# Bacteroides thetaiotaomicron BT_3789, SusD homolog

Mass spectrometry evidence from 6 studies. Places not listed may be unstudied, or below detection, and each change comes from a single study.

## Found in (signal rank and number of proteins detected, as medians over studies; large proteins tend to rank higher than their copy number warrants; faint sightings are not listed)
  cultured cells (Bacteroides thetaiotaomicron with Agathobacter rectalis) | no. 960 of 2000 (1 study)
  cultured cells | no. 1000 of 2000 (3 studies, 210 to 1200)

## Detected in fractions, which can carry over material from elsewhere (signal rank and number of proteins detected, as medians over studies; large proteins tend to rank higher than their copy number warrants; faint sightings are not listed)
  cultured cells, membranes | no. 140 of 3200 (1 study)
  cultured cells, outer membrane vesicles | no. 180 of 760 (1 study)

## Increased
  Bacteroides thetaiotaomicron VPI-5482 cultures in minimal medium; yeast protein vs glucose as sole carbon source: 62-fold (n=3)
  whole cells of Bacteroides thetaiotaomicron VPI-5482; rokA (glucokinase) deletion vs wild type: 4.6-fold (n=5)
  whole cells of Bacteroides thetaiotaomicron VPI-5482; rokA deletion in ppGpp0 background vs ppGpp0 alone: 7.2-fold (n=6)

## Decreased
  Bacteroides thetaiotaomicron VPI-5482 cultures in minimal medium; egg-white protein vs yeast protein as sole carbon source: 47-fold (n=4)
  outer membrane vesicles from cultures of Bacteroides thetaiotaomicron VPI-5482; glucose-6-phosphate dehydrogenase (BT1221) deletion vs wild type: 8.2-fold (n=5)
  whole cells of Bacteroides thetaiotaomicron VPI-5482; BT1221 (G6PDH) deletion vs wild type: 1.9-fold (n=6)